SUMO-activating enzyme subunit 2 (UBA2), Homo sapiens (entries 1 to 265 of 1060)

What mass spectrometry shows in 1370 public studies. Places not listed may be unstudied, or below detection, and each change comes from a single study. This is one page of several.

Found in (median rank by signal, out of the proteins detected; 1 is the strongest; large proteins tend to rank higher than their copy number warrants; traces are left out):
- iPSC-derived neuronal cells | no. 160 of 7600 (1 study)
- JJN-3 cells | no. 170 of 8400 (1 study)
- MEL202 R625G-DEG cells | no. 180 of 7900 (1 study)
- COR-L24 cells | no. 180 of 8500 (1 study)
- WaGa cells (Homo sapiens with Merkel cell polyomavirus) | no. 150 of 4200 (1 study)
- PeTa cells | no. 160 of 3700 (1 study)
- CHME3 cells | no. 170 of 3800 (1 study)
- K029A cells | no. 220 of 6600 (1 study)
- SaOS-2 cells | no. 210 of 5400 (2 studies, 180 to 250)
- A549 cells (Homo sapiens with Simian adenovirus Y25 with Severe acute respiratory syndrome coronavirus 2) | no. 250 of 6400 (1 study)
- MCF7 and T47D cells | no. 290 of 7400 (1 study)
- cervical squamous cell carcinoma cells | no. 270 of 6300 (1 study)
- 1BR3-hTERT cells | no. 300 of 7400 (1 study)
- Ewing sarcoma xenograft tumors (Homo sapiens with Mus musculus) | no. 260 of 5600 (1 study)
- embryoid bodies | no. 300 of 7200 (1 study)
- THP-1 macrophages (Homo sapiens with Vaccinia virus) | no. 300 of 7200 (1 study)
- oral squamous cell carcinoma | no. 240 of 4600 (1 study)
- NCI-H1568 cells | no. 300 of 7200 (1 study)
- pancreatic neuroendocrine neoplasm | no. 300 of 7000 (1 study)
- HCCLM3 cells | no. 280 of 5800 (1 study)
- A549-hACE2 cells (Homo sapiens with Severe acute respiratory syndrome coronavirus 2) | no. 300 of 6700 (1 study)
- A549-hACE2 cells | no. 300 of 6700 (1 study)
- A673 cells | no. 290 of 5900 (2 studies, 260 to 320)
- 1321N1 cells | no. 390 of 11000 (1 study)
- differentiated neural progenitor cells | no. 290 of 5900 (1 study)
- UPMM3 cells | no. 220 of 3200 (1 study)
- mammary epithelial and breast cancer cell lines | no. 260 of 4300 (1 study)
- OCI-Ly1 cells | no. 360 of 7900 (1 study)
- Flp-In 293 cells | no. 350 of 7700 (1 study)
- KG-1a cells | no. 310 of 6000 (1 study)
- A549 cells (Homo sapiens with Influenza B virus) | no. 300 of 5300 (1 study)
- EOL-1 cells | no. 320 of 5900 (1 study)
- SU.86.86 cells | no. 370 of 7900 (1 study)
- NCI-H929 cells | no. 380 of 8500 (1 study)
- Patu-T cells | no. 220 of 2800 (1 study)
- UPMD2 cells | no. 240 of 3200 (1 study)
- A549 cells (Homo sapiens with Influenza A virus) | no. 360 of 7100 (4 studies, 300 to 380)
- naive T cells | no. 320 of 5400 (1 study)
- B-ALL cells | no. 190 of 1800 (1 study)
- TT cells | no. 390 of 8100 (1 study)
- LP-1 cells | no. 400 of 8100 (1 study)
- Merkel cell carcinoma xenograft tumor (Homo sapiens with Mus musculus) | no. 450 of 11000 (1 study)
- A549 cells (Homo sapiens with Human adenovirus C serotype 5) | no. 330 of 5600 (1 study)
- HK-2 cells (Homo sapiens with Severe acute respiratory syndrome coronavirus 2) | no. 290 of 4300 (1 study)
- NALM-6 cells | no. 400 of 8100 (1 study)
- UPMM2 cells | no. 250 of 3000 (1 study)
- MDA-MB-468 cells | no. 340 of 5600 (5 studies, 250 to 500)
- QBI-293 cells | no. 380 of 7000 (1 study)
- MKL-1 cells (Homo sapiens with Merkel cell polyomavirus) | no. 290 of 3900 (1 study)
- 92-1 cells | no. 250 of 2900 (1 study)
- RMG-1 cells | no. 240 of 2500 (1 study)
- OPM-2 cells | no. 420 of 8100 (1 study)
- memory T cells | no. 350 of 5500 (1 study)
- medulloblastoma | no. 420 of 7700 (2 studies, 340 to 500)
- HEK293 Flp-In cells | no. 440 of 8400 (1 study)
- cultured breast cell line | no. 410 of 6900 (1 study)
- 293T cells (Homo sapiens with Severe acute respiratory syndrome coronavirus 2) | no. 430 of 7600 (1 study)
- lymphoma cell lines | no. 470 of 9100 (1 study)
- RS4;11 cells | no. 380 of 5800 (1 study)
- UT-7 cells | no. 390 of 5900 (1 study)
- CD34+ hematopoietic stem/progenitor cells | no. 420 of 7000 (1 study)
- CHP-212 cells | no. 220 of 1900 (1 study)
- TEX cells | no. 420 of 6800 (1 study)
- iPSC-derived neural cells | no. 470 of 8300 (1 study)
- neurons | no. 400 of 5800 (1 study)
- Ewing sarcoma cells | no. 450 of 7300 (1 study)
- H9 embryonic stem cells | no. 360 of 4600 (1 study)
- iPSC-derived cortical neurons | no. 390 of 5500 (2 studies, 340 to 450)
- fibroblasts (Homo sapiens with Human betaherpesvirus 5) | no. 440 of 6900 (1 study)
- KBM-7 cells | no. 460 of 7500 (1 study)
- thymus | no. 300 of 3100 (1 study)
- tumor | no. 430 of 6200 (1 study)
- Panc 10.05 cells | no. 410 of 5500 (1 study)
- Mono-Mac-6 cells | no. 430 of 6000 (1 study)
- SET-2 cells | no. 430 of 5900 (1 study)
- A549 cells | no. 440 of 6200 (32 studies, middle half 340 to 550)
- stem cell-derived cerebral organoids | no. 420 of 5600 (1 study)
- OCI cells | no. 300 of 2900 (1 study)
- prostate tumor orthograft (Homo sapiens with Mus musculus) | no. 300 of 3000 (1 study)
- medulloblastoma tumor | no. 520 of 8300 (1 study)
- double-positive cells | no. 430 of 5800 (1 study)
- HEK293 cells | no. 420 of 5400 (53 studies, middle half 360 to 600)
- RD cells (Homo sapiens with Enterovirus A71) | no. 300 of 2600 (1 study)
- WM239A cells | no. 490 of 7200 (1 study)
- VCaP cells | no. 460 of 6300 (2 studies, 290 to 630)
- HLE-B3 cells | no. 400 of 4600 (1 study)
- SK-N-SH cells (Homo sapiens with Severe acute respiratory syndrome coronavirus 2) | no. 400 of 4600 (1 study)
- SK-MEL-28 cells | no. 490 of 7000 (2 studies, 440 to 540)
- HaCaT cells (Homo sapiens with Human alphaherpesvirus 1) | no. 450 of 5800 (1 study)
- T2 cells | no. 410 of 4700 (1 study)
- MM6 cells | no. 460 of 5900 (1 study)
- neural stem cells | no. 550 of 8400 (2 studies, 400 to 700)
- KMS-34 cells | no. 410 of 4700 (1 study)
- HepAD38 cells | no. 400 of 4400 (1 study)
- H1688 cells | no. 280 of 2200 (1 study)
- HFFF-TERT fibroblasts (Homo sapiens with Vaccinia virus) | no. 510 of 6900 (2 studies, 360 to 660)
- Kasumi-1 cells | no. 410 of 4500 (3 studies, 240 to 620)
- A549-ACE2 cells | no. 470 of 5700 (3 studies, 420 to 720)
- Flp-In T-REx 293 cells | no. 570 of 8300 (1 study)
- T-REx-293 cells | no. 530 of 7100 (2 studies, 300 to 750)
- A549 cells (Homo sapiens with Severe acute respiratory syndrome coronavirus 2) | no. 400 of 4100 (4 studies, 160 to 470)
- AGS cells | no. 460 of 5300 (3 studies, 350 to 510)
- MOLT-4 cells | no. 470 of 5600 (2 studies, 420 to 520)
- neural progenitor cells | no. 480 of 5700 (5 studies, 380 to 630)
- ME-1 cells | no. 480 of 5800 (1 study)
- 293T cells | no. 470 of 5400 (2 studies, 450 to 480)
- A549-ACE2 cells (Homo sapiens with Severe acute respiratory syndrome coronavirus 2) | no. 480 of 5700 (3 studies, 380 to 720)
- HFFF-TERT fibroblasts | no. 530 of 6900 (2 studies, 370 to 690)
- KARPAS-45 cells | no. 370 of 3400 (1 study)
- iPSC-derived retinal pigment epithelium | no. 560 of 7600 (1 study)
- fibroblasts (Homo sapiens with human cytomegalovirus) | no. 520 of 6600 (1 study)
- telencephalic organoids | no. 500 of 5900 (1 study)
- neural stem cell spheroids | no. 330 of 2600 (1 study)
- ALL-SIL cells | no. 380 of 3300 (1 study)
- lentoid bodies | no. 610 of 8700 (1 study)
- RC-K8 cells | no. 580 of 7800 (1 study)
- P12-ICHIKAWA cells | no. 380 of 3300 (1 study)
- circulating osteoprogenitor cells | no. 350 of 2900 (1 study)
- PL-21 cells | no. 500 of 5700 (1 study)
- A375 cells | no. 490 of 5500 (15 studies, middle half 430 to 630)
- NB1 cells | no. 600 of 8300 (2 studies, 410 to 800)
- pancreatic duct-like organoids | no. 480 of 5200 (2 studies, 360 to 590)
- T-ALL cells | no. 580 of 7500 (1 study)
- SCC13 cells | no. 440 of 4400 (1 study)
- OCI-AML2 cells | no. 490 of 5200 (2 studies, 420 to 550)
- SW480 cells | no. 540 of 6500 (9 studies, middle half 430 to 690)
- mesangial cells | no. 560 of 6800 (1 study)
- U1 cells (Homo sapiens with Human immunodeficiency virus 1) | no. 540 of 6400 (1 study)
- KG-1 cells | no. 530 of 6000 (1 study)
- A2780 cells | no. 530 of 6100 (4 studies, 340 to 770)
- pluripotent stem cell-derived neurons | no. 440 of 4100 (1 study)
- Huh7 cells (Homo sapiens with SARS coronavirus) | no. 550 of 6500 (1 study)
- trophectoderm-like cells | no. 640 of 8600 (1 study)
- DAOY cells | no. 530 of 5900 (2 studies, 400 to 660)
- HAP1 cells | no. 580 of 7000 (12 studies, middle half 450 to 690)
- LOUCY cells | no. 420 of 3600 (1 study)
- cortical organoids | no. 480 of 4800 (5 studies, 250 to 980)
- EA.hy926 cells | no. 620 of 7900 (2 studies, 450 to 790)
- iPS cells | no. 400 of 3400 (5 studies, 260 to 940)
- SNU-C5 cells (Homo sapiens with Escherichia coli) | no. 670 of 9100 (1 study)
- CD4+CCR6+ T cells | no. 500 of 5000 (1 study)
- urothelial cells | no. 610 of 7500 (1 study)
- VL-17A cells | no. 550 of 6100 (1 study)
- MRC-5 cells (Homo sapiens with Simian adenovirus Y25 with Severe acute respiratory syndrome coronavirus 2) | no. 540 of 5900 (1 study)
- cerebral organoids | no. 520 of 5400 (9 studies, middle half 400 to 740)
- synovial membrane | no. 590 of 7000 (1 study)
- GSC456 glioblastoma stem cells | no. 600 of 7000 (1 study)
- HPB-ALL cells | no. 410 of 3200 (1 study)
- cancer cell lines | no. 600 of 6900 (2 studies, 340 to 850)
- urothelial cells (Homo sapiens with BK polyomavirus) | no. 620 of 7500 (1 study)
- SEM cells | no. 640 of 8100 (1 study)
- naive pluripotent stem cells | no. 470 of 4300 (1 study)
- MD55A3 cells | no. 630 of 7700 (1 study)
- OCI-AML5 cells | no. 560 of 5900 (1 study)
- SH-SY5Y cells | no. 620 of 7100 (16 studies, middle half 480 to 720)
- iPSC-derived midbrain progenitor cells | no. 600 of 6700 (1 study)
- H4 cells | no. 530 of 5100 (1 study)
- fibroblasts (Homo sapiens with Murine respirovirus) | no. 640 of 7300 (1 study)
- SNU-C5 cells | no. 660 of 8000 (1 study)
- Panc-1 cells | no. 560 of 5600 (8 studies, middle half 480 to 680)
- Hs 578T cells | no. 560 of 5600 (2 studies, 390 to 730)
- SW480 and SW620 cells | no. 450 of 3700 (1 study)
- Caco-2 cells (Homo sapiens with Severe acute respiratory syndrome coronavirus 2) | no. 530 of 5100 (4 studies, 340 to 740)
- HFFF-TERT fibroblasts (Homo sapiens with Human betaherpesvirus 5) | no. 630 of 7000 (2 studies, 420 to 840)
- LM2 cells | no. 650 of 7400 (1 study)
- conventional CD4+ T cells | no. 420 of 3000 (1 study)
- retinal pigment epithelium | no. 640 of 7100 (1 study)
- MCF7-TR cells | no. 430 of 3100 (1 study)
- NCI-H838 cells | no. 430 of 3100 (1 study)
- NCH82 cells | no. 400 of 2600 (1 study)
- ML-2 cells | no. 590 of 5800 (1 study)
- U937 cells | no. 570 of 5400 (6 studies, 430 to 860)
- brainstem organoids | no. 430 of 3000 (1 study)
- PLB-985 cells | no. 600 of 5900 (1 study)
- peripheral blood mononuclear cells | no. 600 of 5900 (5 studies, 500 to 1300)
- HEK293A cells | no. 520 of 4400 (1 study)
- OCI-AML3 cells | no. 520 of 4300 (3 studies, 480 to 560)
- tumor pericytes | no. 590 of 5600 (1 study)
- SUM159PT cells | no. 590 of 5600 (5 studies, 400 to 1000)
- Hep3B2.1-7 cells | no. 640 of 6600 (1 study)
- UM-UC-3 cells | no. 510 of 4100 (2 studies, 420 to 600)
- GP2d cells | no. 630 of 6200 (1 study)
- iPSC-derived dopaminergic neurons | no. 750 of 8800 (1 study)
- HEK293T cells | no. 560 of 4900 (49 studies, middle half 440 to 730)
- adipose tissue mast cells | no. 440 of 3000 (1 study)
- Huh1 cells | no. 620 of 5900 (2 studies, 440 to 790)
- HL-60 cells | no. 540 of 4600 (6 studies, 310 to 730)
- WM-266-4 cells | no. 400 of 2500 (1 study)
- HFFF2 cells (Homo sapiens with Human betaherpesvirus 5) | no. 670 of 6800 (1 study)
- pancreatic cancer cells | no. 640 of 6300 (3 studies, 460 to 1800)
- osteosarcoma cells | no. 680 of 7100 (1 study)
- AML blasts | no. 620 of 5800 (2 studies, 510 to 730)
- IMR-32 cells | no. 460 of 3200 (1 study)
- mobilized peripheral blood CD34+ cells | no. 740 of 8300 (1 study)
- SIG-M5 cells | no. 630 of 5800 (1 study)
- HEL92.1.7 cells | no. 630 of 5800 (1 study)
- lymphoblastoid cells | no. 490 of 3600 (2 studies, 400 to 580)
- AML cells | no. 640 of 6000 (3 studies, 510 to 960)
- HT-29 cells | no. 700 of 7100 (6 studies, 240 to 1300)
- MOLM-13 cells | no. 580 of 4800 (4 studies, 430 to 800)
- HEL cells | no. 620 of 5500 (1 study)
- HT-1080 cells | no. 590 of 5000 (5 studies, 320 to 1300)
- placenta barrier model | no. 700 of 7000 (1 study)
- ventricular zone | no. 430 of 2600 (1 study)
- HUVEC-CS cells | no. 660 of 5900 (1 study)
- MM.1S cells | no. 640 of 5600 (8 studies, middle half 610 to 770)
- SKM-1 cells | no. 660 of 6000 (1 study)
- iPSC-derived astrocytes (Homo sapiens with JC polyomavirus) | no. 740 of 7600 (1 study)
- THP-1 cells (Homo sapiens with Semliki Forest virus) | no. 600 of 4900 (1 study)
- MDA-MB-231-LM2 cells | no. 640 of 5600 (1 study)
- MelJuSo cells | no. 610 of 5000 (2 studies, 450 to 770)
- hematopoietic stem cells | no. 510 of 3500 (1 study)
- DKFZ-BT40 cells | no. 650 of 5600 (1 study)
- LNCaP-abl cells | no. 380 of 1900 (1 study)
- skin-derived mast cells | no. 560 of 4100 (1 study)
- gastric cancer cell lines | no. 760 of 7500 (1 study)
- LUHMES cells | no. 600 of 4700 (2 studies, 370 to 840)
- C-28/I2 cells | no. 540 of 3800 (1 study)
- regulatory T cells | no. 490 of 3100 (1 study)
- LM3 cells | no. 640 of 5300 (1 study)
- A375R cells | no. 660 of 5600 (1 study)
- giant cell tumor of bone cells | no. 740 of 7000 (1 study)
- embryonic stem cells | no. 750 of 7100 (6 studies, 440 to 1200)
- CHLA-266 cells | no. 460 of 2700 (1 study)
- JeKo-1 cells | no. 660 of 5500 (1 study)
- induced pluripotent stem cells | no. 740 of 7000 (20 studies, middle half 630 to 870)
- SW620 cells | no. 630 of 5000 (6 studies, 450 to 1000)
- THP-1 cells | no. 580 of 4200 (18 studies, middle half 500 to 760)
- OECM-1 cells | no. 740 of 6700 (1 study)
- MV4-11 cells | no. 720 of 6300 (6 studies, 320 to 990)
- PNT1A cells | no. 660 of 5300 (1 study)
- BT-549 cells | no. 700 of 5900 (4 studies, 570 to 1300)
- PANC-1 and stellate cell co-culture | no. 430 of 2200 (1 study)
- H1299 cells | no. 780 of 7300 (3 studies, 690 to 1100)
- skin mast cells | no. 490 of 2900 (1 study)
- AMO-1 cells | no. 570 of 3900 (2 studies, 390 to 760)
- hTERT RPE-1 cells | no. 770 of 7100 (3 studies, 640 to 1200)
- urothelial tumoroids | no. 570 of 3800 (1 study)
- cancer-associated fibroblasts | no. 750 of 6700 (2 studies, 700 to 800)
- A549-ACE2 cells (Homo sapiens with Severe acute respiratory syndrome-related coronavirus) | no. 700 of 5700 (1 study)
- choroid plexus organoids | no. 730 of 6300 (1 study)
- Expi293F cells | no. 540 of 3400 (1 study)
- NBL-S cells | no. 580 of 3900 (1 study)
- Calu-3 cells (Homo sapiens with Severe acute respiratory syndrome coronavirus 2) | no. 800 of 7400 (4 studies, 360 to 1300)
- neuroblastoma cells | no. 480 of 2700 (2 studies, 230 to 730)
- SiHa cells (Homo sapiens with Human papillomavirus type 16) | no. 580 of 3900 (1 study)
- acute myeloid leukemia cells | no. 610 of 4300 (1 study)
- iPSC-derived cardiac cells | no. 770 of 6800 (1 study)
- PEER cells | no. 540 of 3400 (1 study)
- BE(2)-C cells | no. 690 of 5400 (2 studies, 480 to 900)
- RD cells | no. 830 of 7700 (2 studies, 810 to 840)
- KURAMOCHI cells | no. 670 of 5100 (1 study)
- KCNR cells | no. 880 of 8700 (1 study)
- K562 cells | no. 730 of 5900 (24 studies, middle half 500 to 800)
- DKFZ-BT66 cells | no. 720 of 5700 (1 study)
- iPSC-derived myoblasts | no. 720 of 5700 (1 study)
- NT2 cells | no. 740 of 6100 (2 studies, 720 to 760)
- induced neurons | no. 730 of 5900 (5 studies, 150 to 1000)
- low-grade serous ovarian carcinoma cell lines | no. 700 of 5500 (1 study)
- MAST109 cells | no. 900 of 8700 (1 study)
- dentate gyrus | no. 670 of 4900 (1 study)
- leukemic stem/progenitor cells | no. 850 of 7800 (1 study)
- NCI-H1650 cells | no. 560 of 3300 (1 study)
- cardiac organoids | no. 700 of 5200 (2 studies, 590 to 800)
- peripheral blood leukemia cells | no. 730 of 5600 (3 studies, 670 to 930)